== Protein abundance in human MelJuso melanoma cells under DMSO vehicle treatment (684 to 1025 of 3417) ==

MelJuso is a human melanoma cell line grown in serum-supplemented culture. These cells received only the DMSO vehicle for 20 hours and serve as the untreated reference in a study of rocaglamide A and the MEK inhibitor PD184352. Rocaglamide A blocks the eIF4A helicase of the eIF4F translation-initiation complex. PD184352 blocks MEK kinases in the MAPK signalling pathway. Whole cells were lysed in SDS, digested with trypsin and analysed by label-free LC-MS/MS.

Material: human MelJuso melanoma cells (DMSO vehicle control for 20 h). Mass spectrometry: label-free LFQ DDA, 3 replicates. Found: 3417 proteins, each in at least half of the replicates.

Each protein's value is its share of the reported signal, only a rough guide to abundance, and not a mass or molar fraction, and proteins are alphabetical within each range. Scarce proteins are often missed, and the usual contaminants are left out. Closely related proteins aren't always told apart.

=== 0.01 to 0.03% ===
symbol	description
A0A1W2PNV4	Actin-related protein 2/3 complex subunit 1A
ABCF1	ATP-binding cassette sub-family F member 1
ABCF2	ATP-binding cassette sub-family F member 2
ABHD14B	Putative protein-lysine deacylase ABHD14B
ACIN1	Apoptotic chromatin condensation inducer in the nucleus
ACO2	Aconitate hydratase, mitochondrial
ACOT9	Acyl-coenzyme A thioesterase 9, mitochondrial
ACTL6A	Actin-like protein 6A
ACTR1A	Alpha-centractin
ADH5	Alcohol dehydrogenase class-3
ADSL	Adenylosuccinate lyase
AFG3L2	Mitochondrial inner membrane m-AAA protease component AFG3L2
AGPS	Alkyldihydroxyacetonephosphate synthase, peroxisomal
AHSA1	Activator of 90 kDa heat shock protein ATPase homolog 1
AIFM1	Apoptosis-inducing factor 1, mitochondrial
AIMP1	Aminoacyl tRNA synthase complex-interacting multifunctional protein 1
ALDH9A1	4-trimethylaminobutyraldehyde dehydrogenase
ANP32B	Acidic leucine-rich nuclear phosphoprotein 32 family member B
ANXA11	Annexin A11
AP1G1	AP-1 complex subunit gamma-1
AP1M1	AP-1 complex subunit mu-1
AP2A1	AP-2 complex subunit alpha-1
API5	Apoptosis inhibitor 5
ARL8B	ADP-ribosylation factor-like protein 8B
ARPC3	Actin-related protein 2/3 complex subunit 3
ARPC4	Actin-related protein 2/3 complex subunit 4
ASNS	Asparagine synthetase [glutamine-hydrolyzing]
ATL3	Atlastin-3
ATP1B3	Sodium/potassium-transporting ATPase subunit beta-3
ATP5MG	ATP synthase F(0) complex subunit g, mitochondrial
ATP5PD	ATP synthase peripheral stalk subunit d, mitochondrial
ATP6V1A	V-type proton ATPase catalytic subunit A
ATXN2L	Ataxin-2-like protein
B4DLN1	Mitochondrial dicarboxylate carrier
BANF1	Barrier-to-autointegration factor
BAZ1B	Tyrosine-protein kinase BAZ1B
BCLAF1	Bcl-2-associated transcription factor 1
BOLA2	BolA-like protein 2
BZW1	eIF5-mimic protein 2
BZW2	eIF5-mimic protein 1
CAPN1	Calpain-1 catalytic subunit
CAPZA2	F-actin-capping protein subunit alpha-2
CARS1	Cysteine--tRNA ligase, cytoplasmic
CAST	Calpastatin
CAT	Catalase
CBR1	Carbonyl reductase [NADPH] 1
CCAR2	Cell cycle and apoptosis regulator protein 2
CCDC47	PAT complex subunit CCDC47
CD109	CD109 antigen
CD59	CD59 glycoprotein
CDC5L	Cell division cycle 5-like protein
CDK1	Cyclin-dependent kinase 1
CDV3	Protein CDV3 homolog
CEBPZ	CCAAT/enhancer-binding protein zeta
CERS2	Ceramide synthase 2
CHORDC1	Cysteine and histidine-rich domain-containing protein 1
CKAP5	Cytoskeleton-associated protein 5
CLTA	Clathrin light chain A
CNBP	CCHC-type zinc finger nucleic acid binding protein
CNDP2	Cytosolic non-specific dipeptidase
CNN3	Calponin-3
CNP	2',3'-cyclic-nucleotide 3'-phosphodiesterase
CNPY2	Protein canopy homolog 2
COLGALT1	Procollagen galactosyltransferase 1
COPE	Coatomer subunit epsilon
COX5A	Cytochrome c oxidase subunit 5A, mitochondrial
COX6C	Cytochrome c oxidase subunit 6C
CPOX	Oxygen-dependent coproporphyrinogen-III oxidase, mitochondrial
CSNK2B	Casein kinase II subunit beta
CT45A10/CT45A7/CT45A5/…	Cancer/testis antigen family 45 member A10
CTNNB1	Catenin beta-1
CUL4B	Cullin-4B
CYB5B	Cytochrome b5 type B
CYC1	Cytochrome c1, heme protein, mitochondrial
CYFIP1	Cytoplasmic FMR1-interacting protein 1
DARS2	Aspartate--tRNA ligase, mitochondrial
DCPS	m7GpppX diphosphatase
DCTN1	Dynactin subunit 1
DCTN2	Dynactin subunit 2
DDX19A	ATP-dependent RNA helicase DDX19A
DDX23	Probable ATP-dependent RNA helicase DDX23
DDX27	Probable ATP-dependent RNA helicase DDX27
DDX42	ATP-dependent RNA helicase DDX42
DDX47	Probable ATP-dependent RNA helicase DDX47
DEK	Protein DEK
DHX30	ATP-dependent RNA helicase DHX30
DIABLO	Diablo IAP-binding mitochondrial protein
DLAT	Dihydrolipoyllysine-residue acetyltransferase component of pyruvate dehydrogenase complex, mitochondrial
DNAJA1	DnaJ homolog subfamily A member 1
DNAJA2	DnaJ homolog subfamily A member 2
DNMT1	DNA (cytosine-5)-methyltransferase 1
DPM1	Dolichol-phosphate mannosyltransferase subunit 1
DPYSL3	Dihydropyrimidinase-related protein 3
DSTN	Destrin
DUT	Deoxyuridine 5'-triphosphate nucleotidohydrolase, mitochondrial
ECH1	Delta(3,5)-Delta(2,4)-dienoyl-CoA isomerase, mitochondrial
ECI1	Enoyl-CoA delta isomerase 1, mitochondrial
EEA1	Early endosome antigen 1
EFHD2	EF-hand domain-containing protein D2
EHD2	EH domain-containing protein 2
EHD4	EH domain-containing protein 4
EIF1	Eukaryotic translation initiation factor 1
EIF1AX/EIF1AY	Eukaryotic translation initiation factor 1A, X-chromosomal
EIF2AK2	Interferon-induced, double-stranded RNA-activated protein kinase
EIF2B1	Translation initiation factor eIF2B subunit alpha
EIF3J	Eukaryotic translation initiation factor 3 subunit J
EIF3K	Eukaryotic translation initiation factor 3 subunit K
EIF4G2	Eukaryotic translation initiation factor 4 gamma 2
EIF4H	Eukaryotic translation initiation factor 4H
EIF5B	Eukaryotic translation initiation factor 5B
ELOB	Elongin-B
EMD	Emerin
ERAP1	Endoplasmic reticulum aminopeptidase 1
ERLIN2	Erlin-2
ERO1A	ERO1-like protein alpha
ERP44	Endoplasmic reticulum resident protein 44
ESYT2	Extended synaptotagmin-2
EWSR1	RNA-binding protein EWS
EXOSC10	Exosome complex component 10
FAM120A	Constitutive coactivator of PPAR-gamma-like protein 1
FARSA	Phenylalanine--tRNA ligase alpha subunit
FARSB	Phenylalanine--tRNA ligase beta subunit
FDPS	Farnesyl pyrophosphate synthase
FKBP3	Peptidyl-prolyl cis-trans isomerase FKBP3
FXR1	RNA-binding protein FXR1
GAP43	Neuromodulin
GBE1	1,4-alpha-glucan-branching enzyme
GDI1	Rab GDP dissociation inhibitor alpha
GFPT1	Glutamine--fructose-6-phosphate aminotransferase [isomerizing] 1
GLG1	Golgi apparatus protein 1
GLO1	Lactoylglutathione lyase
GLRX3	Glutaredoxin-3
GLS	Glutaminase kidney isoform, mitochondrial
GNAS	Guanine nucleotide-binding protein G(s) subunit alpha isoforms XLas
GNB2	Guanine nucleotide-binding protein G(I)/G(S)/G(T) subunit beta-2
GNG12	Guanine nucleotide-binding protein G(I)/G(S)/G(O) subunit gamma-12
GOT1	Aspartate aminotransferase, cytoplasmic
GPD2	Glycerol-3-phosphate dehydrogenase, mitochondrial
GPRC5A	Retinoic acid-induced protein 3
GRPEL1	GrpE protein homolog 1, mitochondrial
GSTK1	Glutathione S-transferase kappa 1
H1-0	Histone H1.0
HADH	Hydroxyacyl-coenzyme A dehydrogenase, mitochondrial
HDAC1	Histone deacetylase 1
HEXB	Beta-hexosaminidase subunit beta
HK1	Hexokinase-1
HLA-DRA	HLA class II histocompatibility antigen, DR alpha chain
HNRNPH3	Heterogeneous nuclear ribonucleoprotein H3
HPCAL1/HPCA	Hippocalcin-like protein 1
HSD17B12	Very-long-chain 3-oxoacyl-CoA reductase
IDH3B	Isocitrate dehydrogenase [NAD] subunit beta, mitochondrial
IGF2BP1	Insulin-like growth factor 2 mRNA-binding protein 1
IGF2BP3	Insulin-like growth factor 2 mRNA-binding protein 3
IPO4	Importin-4
ITGA3	Integrin alpha-3
ITGA6	Integrin alpha-6
ITGB4	Integrin beta-4
KPNA2	Importin subunit alpha-1
KYNU	Kynureninase
LAMB1	Laminin subunit beta-1
LARP1	La-related protein 1
LBR	Delta(14)-sterol reductase LBR
LMAN2	Vesicular integral-membrane protein VIP36
LRRC47	Leucine-rich repeat-containing protein 47
LUC7L2	Putative RNA-binding protein Luc7-like 2
LYPLA2	Acyl-protein thioesterase 2
MANF	Mesencephalic astrocyte-derived neurotrophic factor
MAP1B	Microtubule-associated protein 1B
MAPRE1	Microtubule-associated protein RP/EB family member 1
MCAM	Cell surface glycoprotein MUC18
MCTS1	Malignant T-cell-amplified sequence 1
ME2	NAD-dependent malic enzyme, mitochondrial
MGST1	Microsomal glutathione S-transferase 1
MOGS	Mannosyl-oligosaccharide glucosidase
MRPS16	Small ribosomal subunit protein bS16m
MSH2	DNA mismatch repair protein Msh2
MSH6	DNA mismatch repair protein Msh6
MTDH	Protein LYRIC
MYG1	MYG1 exonuclease
NANS	N-acetylneuraminate-9-phosphate synthase
NAXE	NAD(P)H-hydrate epimerase
NCAPD2	Condensin complex subunit 1
NCBP1	Nuclear cap-binding protein subunit 1
NDUFA4	Cytochrome c oxidase subunit NDUFA4
NDUFA9	NADH dehydrogenase [ubiquinone] 1 alpha subcomplex subunit 9, mitochondrial
NDUFAB1	Acyl carrier protein, mitochondrial
NDUFS2	NADH dehydrogenase [ubiquinone] iron-sulfur protein 2, mitochondrial
NDUFS3	NADH dehydrogenase [ubiquinone] iron-sulfur protein 3, mitochondrial
NMT1	Glycylpeptide N-tetradecanoyltransferase 1
NOC2L	Nucleolar complex protein 2 homolog
NOC3L	Nucleolar complex protein 3 homolog
NOLC1	Nucleolar and coiled-body phosphoprotein 1
NOMO3/NOMO2	BOS complex subunit NOMO3
NSF	Vesicle-fusing ATPase
NSFL1C	NSFL1 cofactor p47
NSUN2	RNA cytosine C(5)-methyltransferase NSUN2
NUP155	Nuclear pore complex protein Nup155
NUP205	Nuclear pore complex protein Nup205
NUP93	Nuclear pore complex protein Nup93
OAT	Ornithine aminotransferase, mitochondrial
OGDH	2-oxoglutarate dehydrogenase complex component E1
PAFAH1B1	Platelet-activating factor acetylhydrolase IB subunit beta
PAFAH1B2	Platelet-activating factor acetylhydrolase IB subunit alpha2
PCK2	Phosphoenolpyruvate carboxykinase [GTP], mitochondrial
PDAP1	28 kDa heat- and acid-stable phosphoprotein
PDCD6	Programmed cell death protein 6
PDHA1	Pyruvate dehydrogenase E1 component subunit alpha, somatic form, mitochondrial
PDLIM1	PDZ and LIM domain protein 1
PELP1	Proline-, glutamic acid- and leucine-rich protein 1
PFAS	Phosphoribosylformylglycinamidine synthase
PFDN2	Prefoldin subunit 2
PGAM5	Serine/threonine-protein phosphatase PGAM5, mitochondrial
PGLS	6-phosphogluconolactonase
PGRMC1	Membrane-associated progesterone receptor component 1
PITRM1	Presequence protease, mitochondrial
PLS3	Plastin-3
PNN	Pinin
PNP	Purine nucleoside phosphorylase
PNPT1	Polyribonucleotide nucleotidyltransferase 1, mitochondrial
POLR2B	DNA-directed RNA polymerase II subunit RPB2
PPP2CA	Serine/threonine-protein phosphatase 2A catalytic subunit alpha isoform
PRKAR2A	cAMP-dependent protein kinase type II-alpha regulatory subunit
PRMT5	Protein arginine N-methyltransferase 5
PRPF4	U4/U6 small nuclear ribonucleoprotein Prp4
PRRC2C	Protein PRRC2C
PSMB3	Proteasome subunit beta type-3
PSMB4	Proteasome subunit beta type-4
PSMB6	Proteasome subunit beta type-6
PSMB7	Proteasome subunit beta type-7
PSMC3	26S proteasome regulatory subunit 6A
PSMD14	26S proteasome non-ATPase regulatory subunit 14
PSMD8	26S proteasome non-ATPase regulatory subunit 8
PSME3	Proteasome activator complex subunit 3
PSPC1	Paraspeckle component 1
PSPH	Phosphoserine phosphatase
PTGES3	Prostaglandin E synthase 3
PTPN1	Tyrosine-protein phosphatase non-receptor type 1
PYCR2	Pyrroline-5-carboxylate reductase 2
PYGL	Glycogen phosphorylase, liver form
RAB10	Ras-related protein Rab-10
RAB13	Ras-related protein Rab-13
RANBP1	Ran-specific GTPase-activating protein
RANBP2	E3 SUMO-protein ligase RanBP2
RBM12	RNA-binding protein 12
RBM25	RNA-binding protein 25
RBM28	RNA-binding protein 28
RBM3	RNA-binding protein 3
RBM8A	RNA-binding protein 8A
RCN1	Reticulocalbin-1
RNH1	Ribonuclease inhibitor
RPA1	Replication protein A 70 kDa DNA-binding subunit
RPF2	Ribosome production factor 2 homolog
RRP9	U3 small nucleolar RNA-interacting protein 2
RRS1	Ribosome biogenesis regulatory protein homolog
RTCB	RNA-splicing ligase RtcB homolog
RTRAF	RNA transcription, translation and transport factor protein
RTTN	Rotatin
RYBP	RING1 and YY1-binding protein
S100A16	Protein S100-A16
SAE1	SUMO-activating enzyme subunit 1
SAFB2	Scaffold attachment factor B2
SAMM50	Sorting and assembly machinery component 50 homolog
SARNP	SAP domain-containing ribonucleoprotein
SARS1	Serine--tRNA ligase, cytoplasmic
SART1	U4/U6.U5 tri-snRNP-associated protein 1
SART3	Spliceosome associated factor 3, U4/U6 recycling protein
SCRN1	Secernin-1
SDHA	Succinate dehydrogenase [ubiquinone] flavoprotein subunit, mitochondrial
SEC22B	Vesicle-trafficking protein SEC22b
SEC61A1	Protein transport protein Sec61 subunit alpha isoform 1
SEC61B	Protein transport protein Sec61 subunit beta
SEPTIN11	Septin-11
SEPTIN2	Septin-2
SEPTIN7	Septin-7
SERPINB6	Serpin B6
SF3B4	Splicing factor 3B subunit 4
SFXN3	Sideroflexin-3
SLC25A11	Mitochondrial 2-oxoglutarate/malate carrier protein
SLC25A13	Electrogenic aspartate/glutamate antiporter SLC25A13, mitochondrial
SMARCA4	SWI/SNF-related matrix-associated actin-dependent regulator of chromatin subfamily A member 4
SMC1A	Structural maintenance of chromosomes protein 1A
SMC2	Structural maintenance of chromosomes protein 2
SMC3	Structural maintenance of chromosomes protein 3
SMC4	Structural maintenance of chromosomes protein 4
SMS	Spermine synthase
SNRPA1	U2 small nuclear ribonucleoprotein A'
SNRPE	Small nuclear ribonucleoprotein E
SNX2	Sorting nexin-2
SOD1	Superoxide dismutase [Cu-Zn]
SRI	Sorcin
SRM	Spermidine synthase
SRP68	Signal recognition particle subunit SRP68
SRP72	Signal recognition particle subunit SRP72
SRRM2	Serine/arginine repetitive matrix protein 2
SRRT	Serrate RNA effector molecule homolog
SRSF9	Serine/arginine-rich splicing factor 9
SSB	Lupus La protein
STAU1	Double-stranded RNA-binding protein Staufen homolog 1
STT3A	Dolichyl-diphosphooligosaccharide--protein glycosyltransferase subunit STT3A
SUCLG1	Succinate--CoA ligase [ADP/GDP-forming] subunit alpha, mitochondrial
SUMO2	Small ubiquitin-related modifier 2
SURF4	Surfeit locus protein 4
TARDBP	TAR DNA-binding protein 43
TCERG1	Transcription elongation regulator 1
TIMM44	Mitochondrial import inner membrane translocase subunit TIM44
TMED10	Transmembrane emp24 domain-containing protein 10
TMEM33	Transmembrane protein 33
TMEM43	Transmembrane protein 43
TMX1	Thioredoxin-related transmembrane protein 1
TOMM22	Mitochondrial import receptor subunit TOM22 homolog
TOMM34	Mitochondrial import receptor subunit TOM34
TOMM40	Mitochondrial import receptor subunit TOM40 homolog
TOR1AIP1	Torsin-1A-interacting protein 1
TRA2B	Transformer-2 protein homolog beta
TRIM25	E3 ubiquitin/ISG15 ligase TRIM25
TRMT10C	tRNA methyltransferase 10 homolog C
TRRAP	Transformation/transcription domain-associated protein
TSR1	Pre-rRNA-processing protein TSR1 homolog
TTLL12	Tubulin--tyrosine ligase-like protein 12
TUBB6	Tubulin beta-6 chain
TXNL1	Thioredoxin-like protein 1
UBAP2L	Ubiquitin-associated protein 2-like
UBE2I	SUMO-conjugating enzyme UBC9
UBE2M	NEDD8-conjugating enzyme Ubc12
UBE2V2	Ubiquitin-conjugating enzyme E2 variant 2
UBQLN1	Ubiquilin-1
UBTF	Nucleolar transcription factor 1
UBXN1	UBX domain-containing protein 1
UCHL5	Ubiquitin carboxyl-terminal hydrolase isozyme L5
UMPS	Uridine 5'-monophosphate synthase
USO1	General vesicular transport factor p115
USP7	Ubiquitin carboxyl-terminal hydrolase 7
UTP14A	U3 small nucleolar RNA-associated protein 14 homolog A
VAT1	Synaptic vesicle membrane protein VAT-1 homolog
VBP1	Prefoldin subunit 3
VDAC3	Non-selective voltage-gated ion channel VDAC3
XPOT	Exportin-T
YTHDF3	YTH domain-containing family protein 3
YWHAH	14-3-3 protein eta
ZFR	Zinc finger RNA-binding protein
ZMPSTE24	CAAX prenyl protease 1 homolog
ZYX	Zyxin